## PER31 – Peroxidase 31 in Arabidopsis thaliana

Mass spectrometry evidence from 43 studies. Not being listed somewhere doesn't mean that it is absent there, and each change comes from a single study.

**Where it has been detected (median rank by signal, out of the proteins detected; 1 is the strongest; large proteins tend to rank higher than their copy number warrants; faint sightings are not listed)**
• leaf trichomes [no. 240 of 940 (1 study)]
• leaf epidermis [no. 1400 of 3700 (1 study)]
• rosette [no. 1400 of 3800 (3 studies, 1000 to 1700)]
• root [no. 1800 of 5700 (6 studies, 1100 to 2600)]
• leaf epidermis (Arabidopsis thaliana with Fusarium graminearum) [no. 1500 of 3600 (1 study)]
• seedling [no. 1800 of 4500 (14 studies, middle half 1400 to 2100)]
• shoot [no. 1900 of 4400 (5 studies, 870 to 2100)]
• leaf [no. 1700 of 3200 (4 studies, 200 to 2000)]
• seedling (Arabidopsis thaliana with Actinacidiphila cocklensis) [no. 1400 of 2400 (1 study)]
• whole plant [no. 2100 of 4600 (5 studies, 970 to 2900)]
• seedling (Arabidopsis thaliana with Actinacidiphila bryophytorum) [no. 1600 of 2400 (1 study)]
• seed [no. 3000 of 7800 (1 study)]
• cell suspension culture [no. 3200 of 4800 (1 study)]

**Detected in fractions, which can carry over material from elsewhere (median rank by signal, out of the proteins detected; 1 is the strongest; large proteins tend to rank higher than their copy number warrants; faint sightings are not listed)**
• rosette, apoplast [no. 81 of 820 (1 study)]
• leaf apoplast, apoplastic fluid [no. 200 of 1400 (2 studies, 89 to 310)]
• leaf apoplast, apoplastic fluid (Arabidopsis thaliana with Albugo candida) [no. 320 of 2000 (1 study)]
• leaf, cell wall [no. 440 of 2300 (1 study)]
• leaf apoplast, apoplastic fluid (Arabidopsis thaliana with Albugo laibachii) [no. 530 of 2000 (1 study)]
• seed, polysomes [no. 1500 of 6400 (1 study)]
• seed, monosomes [no. 1600 of 5900 (1 study)]

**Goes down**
• leaves of hydroponically grown Arabidopsis thaliana Col-0 wild-type plants | cold (5 °C, 7 days) in the dark vs 20 °C at standard light, both with dexamethasone | 4.1x
• whole seedlings of Arabidopsis thaliana Col-0 grown 3 days in the dark | 72 h white light vs 0 h (etiolated) | 1.9x (n=3)
• whole seedlings of Arabidopsis thaliana Col-0 grown 3 days in the dark | 96 h white light vs 0 h (etiolated) | 2.4x (n=3)
• 15-day-old Arabidopsis thaliana Col-0 seedlings grown on MS agar with 1% sucrose | cycloheximide (24 h) vs no cycloheximide (24 h), wild type | 1.5x (n=5)
• Arabidopsis thaliana Col-0 plants | nitrogen starvation vs control with nitrogen | 8.5x (n=4)
• Arabidopsis thaliana plants | nitrogen starvation vs control with nitrogen, in atg5 knockout | 11x (n=4)
• Arabidopsis thaliana plants | nitrogen starvation vs control with nitrogen, in atg7 knockout | 51x (n=4)
• Arabidopsis thaliana plants | nitrogen starvation vs control with nitrogen, in atg8 nine-gene mutant | quantified only in atg8 control (n=4)

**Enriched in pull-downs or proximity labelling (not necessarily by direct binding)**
• anti-GFP pull-downs from three-week-old Arabidopsis thaliana plants | SWI3D-YFP pull-down vs YFP-only control | quantified only in SWI3D bait (n=3)

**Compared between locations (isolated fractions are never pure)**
• Arabidopsis thaliana | purified trichomes vs trichome-depleted leaf | 6x higher (n=4)